## Succinate--CoA ligase (SUCLG2) in Cricetulus griseus

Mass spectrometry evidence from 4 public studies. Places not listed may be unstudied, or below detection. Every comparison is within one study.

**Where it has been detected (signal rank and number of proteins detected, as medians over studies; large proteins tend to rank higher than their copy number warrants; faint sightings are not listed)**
* CHO cells | rank 240 of 1100 (1 study)
* V79 cells | rank 530 of 2200 (1 study)
* CHO-K1 cells | rank 450 of 820 (2 studies, 440 to 460)